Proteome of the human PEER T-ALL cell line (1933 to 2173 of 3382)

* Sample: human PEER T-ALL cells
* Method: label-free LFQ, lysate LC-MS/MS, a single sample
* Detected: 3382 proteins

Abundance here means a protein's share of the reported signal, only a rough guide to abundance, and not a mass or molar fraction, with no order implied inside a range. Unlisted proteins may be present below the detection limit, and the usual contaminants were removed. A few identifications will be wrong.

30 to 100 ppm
* ACBD7 – Acyl-CoA-binding domain-containing protein 7 [Q8N6N7]
* ACOT13 – Acyl-coenzyme A thioesterase 13 [Q9NPJ3]
* ACSF2 – Medium-chain acyl-CoA ligase ACSF2, mitochondrial [Q96CM8]
* ADAM10 – Disintegrin and metalloproteinase domain-containing protein 10 [O14672]
* ADISSP – Adipose-secreted signaling protein [Q9GZN8]
* AK3 – GTP:AMP phosphotransferase AK3, mitochondrial [Q9UIJ7]
* ARF5 – ADP-ribosylation factor 5 [P84085]
* ARFGAP2 – ADP-ribosylation factor GTPase-activating protein 2 [Q8N6H7]
* ARL3 – ADP-ribosylation factor-like protein 3 [P36405]
* ARL8A – ADP-ribosylation factor-like protein 8A [Q96BM9]
* ASMTL – Probable bifunctional dTTP/UTP pyrophosphatase/methyltransferase protein [O95671]
* ATAD1 – Outer mitochondrial transmembrane helix translocase [Q8NBU5]
* ATG4B – Cysteine protease ATG4B [Q9Y4P1]
* BRCC3 – Lys-63-specific deubiquitinase BRCC36 [P46736]
* C11orf54 – Ester hydrolase C11orf54 [Q9H0W9]
* CBL – E3 ubiquitin-protein ligase CBL [P22681]
* CHLSN – Protein cholesin [Q9BRJ6]
* CKAP4 – Cytoskeleton-associated protein 4 [Q07065]
* CLPP – ATP-dependent Clp protease proteolytic subunit, mitochondrial [Q16740]
* COLGALT1 – Procollagen galactosyltransferase 1 [Q8NBJ5]
* COPS7B – COP9 signalosome complex subunit 7b [Q9H9Q2]
* COQ6 – Ubiquinone biosynthesis monooxygenase COQ6, mitochondrial [Q9Y2Z9]
* COX17 – Cytochrome c oxidase copper chaperone [Q14061]
* CRNKL1 – Crooked neck-like protein 1 [Q9BZJ0]
* CUL1 – Cullin-1 [Q13616]
* DCAF13 – DDB1- and CUL4-associated factor 13 [Q9NV06]
* DCTN3 – Dynactin subunit 3 [O75935]
* DDX20 – Probable ATP-dependent RNA helicase DDX20 [Q9UHI6]
* DNAJA3 – DnaJ homolog subfamily A member 3, mitochondrial [Q96EY1]
* DNMT3A – DNA (cytosine-5)-methyltransferase 3A [Q9Y6K1]
* EDC3 – Enhancer of mRNA-decapping protein 3 [Q96F86]
* EMC1 – ER membrane protein complex subunit 1 [Q8N766]
* EMG1 – Ribosomal RNA small subunit methyltransferase NEP1 [Q92979]
* ERAP2 – Endoplasmic reticulum aminopeptidase 2 [Q6P179]
* EXOSC7 – Exosome complex component RRP42 [Q15024]
* EZH2 – Histone-lysine N-methyltransferase EZH2 [Q15910]
* FAM50A/FAM50B – Protein FAM50A [Q14320]
* FAM98A – Protein FAM98A [Q8NCA5]
* FECH – Ferrochelatase, mitochondrial [P22830]
* FNTA – Protein farnesyltransferase/geranylgeranyltransferase type-1 subunit alpha [P49354]
* GABPA – GA-binding protein alpha chain [Q06546]
* GCSH – Glycine cleavage system H protein, mitochondrial [P23434]
* GEMIN4 – Gem-associated protein 4 [P57678]
* GLUL – Glutamine synthetase [P15104]
* GPX1 – Glutathione peroxidase 1 [P07203]
* HIBADH – 3-hydroxyisobutyrate dehydrogenase, mitochondrial [P31937]
* HPCAL1/HPCA – Hippocalcin-like protein 1 [P37235]
* IGBP1 – Immunoglobulin-binding protein 1 [P78318]
* INPP5D/CLNK – Phosphatidylinositol 3,4,5-trisphosphate 5-phosphatase 1 [Q92835]
* KCNAB2/KCNAB1 – Voltage-gated potassium channel subunit beta-2 [Q13303]
* LAMTOR5 – Ragulator complex protein LAMTOR5 [O43504]
* LEO1 – RNA polymerase-associated protein LEO1 [Q8WVC0]
* MAP1S – Microtubule-associated protein 1S [Q66K74]
* MRE11 – Double-strand break repair protein MRE11 [P49959]
* MRI1 – Methylthioribose-1-phosphate isomerase [Q9BV20]
* MRPL39 – Large ribosomal subunit protein mL39 [Q9NYK5]
* MRPL4 – Large ribosomal subunit protein uL4m [Q9BYD3]
* MRPS7 – Small ribosomal subunit protein uS7m [Q9Y2R9]
* NDUFA9 – NADH dehydrogenase [ubiquinone] 1 alpha subcomplex subunit 9, mitochondrial [Q16795]
* NDUFS3 – NADH dehydrogenase [ubiquinone] iron-sulfur protein 3, mitochondrial [O75489]
* NDUFV1 – NADH dehydrogenase [ubiquinone] flavoprotein 1, mitochondrial [P49821]
* NKX2-5/NKX2-4/NKX2-1 – Homeobox protein Nkx-2.5 [P52952]
* NLE1 – Notchless protein homolog 1 [Q9NVX2]
* NOP10 – H/ACA ribonucleoprotein complex subunit 3 [Q9NPE3]
* NUDCD2 – NudC domain-containing protein 2 [Q8WVJ2]
* NUFIP2 – FMR1-interacting protein NUFIP2 [Q7Z417]
* OSBPL11 – Oxysterol-binding protein-related protein 11 [Q9BXB4]
* PAF1 – RNA polymerase II-associated factor 1 homolog [Q8N7H5]
* PAK1 – Serine/threonine-protein kinase PAK 1 [Q13153]
* PARN – Poly(A)-specific ribonuclease PARN [O95453]
* PCID2 – PCI domain-containing protein 2 [Q5JVF3]
* PIN4 – Peptidyl-prolyl cis-trans isomerase NIMA-interacting 4 [Q9Y237]
* PIP4K2A – Phosphatidylinositol 5-phosphate 4-kinase type-2 alpha [P48426]
* PLK1 – Serine/threonine-protein kinase PLK1 [P53350]
* PMVK – Phosphomevalonate kinase [Q15126]
* POMP – Proteasome maturation protein [Q9Y244]
* PPAN – Suppressor of SWI4 1 homolog [Q9NQ55]
* PPIL4 – Peptidyl-prolyl cis-trans isomerase-like 4 [Q8WUA2]
* PPM1A – Protein phosphatase 1A [P35813]
* PRPF3 – U4/U6 small nuclear ribonucleoprotein Prp3 [O43395]
* PTPA – Serine/threonine-protein phosphatase 2A activator [Q15257]
* RAB10 – Ras-related protein Rab-10 [P61026]
* RAB3GAP1 – Rab3 GTPase-activating protein catalytic subunit [Q15042]
* RAB3GAP2 – Rab3 GTPase-activating protein non-catalytic subunit [Q9H2M9]
* RELA – Transcription factor p65 [Q04206]
* RNF126 – E3 ubiquitin-protein ligase RNF126 [Q9BV68]
* RNF2 – E3 ubiquitin-protein ligase RING2 [Q99496]
* SAP18 – Histone deacetylase complex subunit SAP18 [O00422]
* SARS2 – Serine--tRNA ligase, mitochondrial [Q9NP81]
* SCO1 – Protein SCO1 homolog, mitochondrial [O75880]
* SEC61B – Protein transport protein Sec61 subunit beta [P60468]
* SH3GLB1 – Endophilin-B1 [Q9Y371]
* SLC4A1AP – Kanadaptin [Q9BWU0]
* SPAG9/MAPK8IP3 – C-Jun-amino-terminal kinase-interacting protein 4 [O60271]
* STAMBP – STAM-binding protein [O95630]
* STK4 – Serine/threonine-protein kinase 4 [Q13043]
* SUN2 – SUN domain-containing protein 2 [Q9UH99]
* TACC3 – Transforming acidic coiled-coil-containing protein 3 [Q9Y6A5]
* TACO1 – Translational activator of cytochrome c oxidase 1 [Q9BSH4]
* TAPBP – Tapasin [O15533]
* TIA1 – Cytotoxic granule associated RNA binding protein TIA1 [P31483]
* TIMM10 – Mitochondrial import inner membrane translocase subunit Tim10 [P62072]
* TIMM8B – Mitochondrial import inner membrane translocase subunit Tim8 B [Q9Y5J9]
* TM9SF3 – Transmembrane 9 superfamily member 3 [Q9HD45]
* TMED2 – Transmembrane emp24 domain-containing protein 2 [Q15363]
* TMED4 – Transmembrane emp24 domain-containing protein 4 [Q7Z7H5]
* TMSB15B/TMSB15A – Thymosin beta-15B [P0CG35]
* TMX2 – Thioredoxin-related transmembrane protein 2 [Q9Y320]
* TP53RK – EKC/KEOPS complex subunit TP53RK [Q96S44]
* UBE2E3 – Ubiquitin-conjugating enzyme E2 E3 [Q969T4]
* UTP18 – U3 small nucleolar RNA-associated protein 18 homolog [Q9Y5J1]
* VPS26A – Vacuolar protein sorting-associated protein 26A [O75436]
* VPS26B – Vacuolar protein sorting-associated protein 26B [Q4G0F5]
* VPS28 – Vacuolar protein sorting-associated protein 28 homolog [Q9UK41]
* WDR18 – WD repeat-containing protein 18 [Q9BV38]
* ZC3H11A – Zinc finger CCCH domain-containing protein 11A [O75152]
* ZMYM2 – Zinc finger MYM-type protein 2 [Q9UBW7]
* ZPR1 – Zinc finger protein ZPR1 [O75312]

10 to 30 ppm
* AAAS – Aladin [Q9NRG9]
* AARSD1 – Alanyl-tRNA editing protein Aarsd1 [Q9BTE6]
* ABRACL – Costars family protein ABRACL [Q9P1F3]
* ANKRD44 – Serine/threonine-protein phosphatase 6 regulatory ankyrin repeat subunit B [Q8N8A2]
* ARFGAP1 – ADP-ribosylation factor GTPase-activating protein 1 [Q8N6T3]
* ARFGEF1 – Brefeldin A-inhibited guanine nucleotide-exchange protein 1 [Q9Y6D6]
* ARHGAP4 – Rho GTPase-activating protein 4 [P98171]
* ARRB2 – Beta-arrestin-2 [P32121]
* ATP1A3 – Sodium/potassium-transporting ATPase subunit alpha-3 [P13637]
* ATP6V1G1 – V-type proton ATPase subunit G 1 [O75348]
* BAX – Apoptosis regulator BAX [Q07812]
* BMP2K – BMP-2-inducible protein kinase [Q9NSY1]
* BMS1 – Ribosome biogenesis protein BMS1 homolog [Q14692]
* CAMK2G – Calcium/calmodulin-dependent protein kinase type II subunit gamma [Q13555]
* CASP10 – Caspase-10 [Q92851]
* CCNA2 – Cyclin-A2 [P20248]
* CCNB1 – G2/mitotic-specific cyclin-B1 [P14635]
* CEP55 – Centrosomal protein of 55 kDa [Q53EZ4]
* CHAF1A – Chromatin assembly factor 1 subunit A [Q13111]
* CHAMP1 – Chromosome alignment-maintaining phosphoprotein 1 [Q96JM3]
* CHEK2 – Serine/threonine-protein kinase Chk2 [O96017]
* CHMP5 – Charged multivesicular body protein 5 [Q9NZZ3]
* CHRAC1 – Chromatin accessibility complex protein 1 [Q9NRG0]
* CKAP2 – Cytoskeleton-associated protein 2 [Q8WWK9]
* CSTF2 – Cleavage stimulation factor subunit 2 [P33240]
* DCAF7 – DDB1- and CUL4-associated factor 7 [P61962]
* DCP1A – mRNA-decapping enzyme 1A [Q9NPI6]
* DDX54 – ATP-dependent RNA helicase DDX54 [Q8TDD1]
* DERA – Deoxyribose-phosphate aldolase [Q9Y315]
* DHX16 – Pre-mRNA-splicing factor ATP-dependent RNA helicase DHX16 [O60231]
* DOHH – Deoxyhypusine hydroxylase [Q9BU89]
* DPH5 – Diphthine methyl ester synthase [Q9H2P9]
* EMD – Emerin [P50402]
* ENOPH1 – Enolase-phosphatase E1 [Q9UHY7]
* ERLIN1 – Erlin-1 [O75477]
* EXOSC5 – Exosome complex component RRP46 [Q9NQT4]
* EXOSC6 – Exosome complex component MTR3 [Q5RKV6]
* FAM114A2 – Protein FAM114A2 [Q9NRY5]
* FKBP2 – Peptidyl-prolyl cis-trans isomerase FKBP2 [P26885]
* FLYWCH2/FLYWCH1 – FLYWCH family member 2 [Q96CP2]
* FMNL1/FMNL2 – Formin-like protein 1 [O95466]
* GABARAPL2/GABARAPL1 – Gamma-aminobutyric acid receptor-associated protein-like 2 [P60520]
* GBF1 – Golgi-specific brefeldin A-resistance guanine nucleotide exchange factor 1 [Q92538]
* GID8 – Glucose-induced degradation protein 8 homolog [Q9NWU2]
* GIGYF2 – GRB10-interacting GYF protein 2 [Q6Y7W6]
* GIT1 – ARF GTPase-activating protein GIT1 [Q9Y2X7]
* GPX7 – Glutathione peroxidase 7 [Q96SL4]
* GRPEL1 – GrpE protein homolog 1, mitochondrial [Q9HAV7]
* GTF2B – Transcription initiation factor IIB [Q00403]
* GUK1 – Guanylate kinase [Q16774]
* HEXIM1 – Protein HEXIM1 [O94992]
* INF2 – Inverted formin-2 [Q27J81]
* IWS1 – Protein IWS1 homolog [Q96ST2]
* KEAP1 – Kelch-like ECH-associated protein 1 [Q14145]
* KPNA6 – Importin subunit alpha-7 [O60684]
* LAIR1/LAIR2 – Leukocyte-associated immunoglobulin-like receptor 1 [Q6GTX8]
* LARP7 – La-related protein 7 [Q4G0J3]
* LIG3 – DNA ligase 3 [P49916]
* LIMD2 – LIM domain-containing protein 2 [Q9BT23]
* LIMK2 – LIM domain kinase 2 [P53671]
* MAK16 – Protein MAK16 homolog [Q9BXY0]
* MAP4K4 – Mitogen-activated protein kinase kinase kinase kinase 4 [O95819]
* MARCKS – Myristoylated alanine-rich C-kinase substrate [P29966]
* MCCC1 – Methylcrotonoyl-CoA carboxylase subunit alpha, mitochondrial [Q96RQ3]
* MFF – Mitochondrial fission factor [Q9GZY8]
* MIS18A – Protein Mis18-alpha [Q9NYP9]
* MRPL15 – Large ribosomal subunit protein uL15m [Q9P015]
* MRPS17 – Small ribosomal subunit protein uS17m [Q9Y2R5]
* MRPS34 – Small ribosomal subunit protein mS34 [P82930]
* MTF2 – Metal-response element-binding transcription factor 2 [Q9Y483]
* NDUFA10 – NADH dehydrogenase [ubiquinone] 1 alpha subcomplex subunit 10, mitochondrial [O95299]
* NDUFA6 – NADH dehydrogenase [ubiquinone] 1 alpha subcomplex subunit 6 [P56556]
* NDUFV2 – NADH dehydrogenase [ubiquinone] flavoprotein 2, mitochondrial [P19404]
* NOL10 – Nucleolar protein 10 [Q9BSC4]
* NOL9 – Polynucleotide 5'-hydroxyl-kinase NOL9 [Q5SY16]
* OGFOD1 – Prolyl 3-hydroxylase OGFOD1 [Q8N543]
* OSTF1 – Osteoclast-stimulating factor 1 [Q92882]
* PCYT1A/PCYT1B – Choline-phosphate cytidylyltransferase A [P49585]
* PDXK – Pyridoxal kinase [O00764]
* PLGRKT – Plasminogen receptor (KT) [Q9HBL7]
* PNPO – Pyridoxine-5'-phosphate oxidase [Q9NVS9]
* POLD3 – DNA polymerase delta subunit 3 [Q15054]
* POLR1A – DNA-directed RNA polymerase I subunit RPA1 [O95602]
* PPP3R1 – Calcineurin subunit B type 1 [P63098]
* PRIM1 – DNA primase small subunit [P49642]
* PRIM2 – DNA primase large subunit [P49643]
* PSMB10 – Proteasome subunit beta type-10 [P40306]
* PTPN2 – Tyrosine-protein phosphatase non-receptor type 2 [P17706]
* PUM1 – Pumilio homolog 1 [Q14671]
* PWP1 – Periodic tryptophan protein 1 homolog [Q13610]
* QRICH1 – Transcriptional regulator QRICH1 [Q2TAL8]
* RASAL3/DAB2IP/RASAL2 – RAS protein activator like-3 [Q86YV0]
* RASGRP2 – RAS guanyl-releasing protein 2 [Q7LDG7]
* RGS10 – Regulator of G-protein signaling 10 [O43665]
* RPL7L1 – Ribosomal protein uL30-like [Q6DKI1]
* RPRD2 – Regulation of nuclear pre-mRNA domain-containing protein 2 [Q5VT52]
* RRP12 – RRP12-like protein [Q5JTH9]
* RSF1 – Remodeling and spacing factor 1 [Q96T23]
* SCAF8 – SR-related and CTD-associated factor 8 [Q9UPN6]
* SCYL2 – SCY1-like protein 2 [Q6P3W7]
* SEC11A – Signal peptidase complex catalytic subunit SEC11A [P67812]
* SLC25A20 – Mitochondrial carnitine/acylcarnitine carrier protein [O43772]
* SLC29A1 – Equilibrative nucleoside transporter 1 [Q99808]
* SMAP1 – Stromal membrane-associated protein 1 [Q8IYB5]
* SMN1 – Survival motor neuron protein [Q16637]
* SP1 – Transcription factor Sp1 [P08047]
* STAM – Signal transducing adapter molecule 1 [Q92783]
* STIM1/STIM2 – Stromal interaction molecule 1 [Q13586]
* STXBP2 – Syntaxin-binding protein 2 [Q15833]
* SUCLG2 – Succinate--CoA ligase [GDP-forming] subunit beta, mitochondrial [Q96I99]
* TBC1D15 – TBC1 domain family member 15 [Q8TC07]
* TBCE – Tubulin-specific chaperone E [Q15813]
* THOC5 – THO complex subunit 5 [Q13769]
* TRNT1 – CCA tRNA nucleotidyltransferase 1, mitochondrial [Q96Q11]
* TTC27 – Tetratricopeptide repeat protein 27 [Q6P3X3]
* TTC4 – Tetratricopeptide repeat protein 4 [O95801]
* UBR5 – E3 ubiquitin-protein ligase UBR5 [O95071]
* UBXN7 – UBX domain-containing protein 7 [O94888]
* UFSP2 – Ufm1-specific protease 2 [Q9NUQ7]
* VPS36 – Vacuolar protein-sorting-associated protein 36 [Q86VN1]
* YBX2 – Y-box-binding protein 2 [Q9Y2T7]
* ZC3H14 – Zinc finger CCCH domain-containing protein 14 [Q6PJT7]
* ZNF512 – Zinc finger protein 512 [Q96ME7]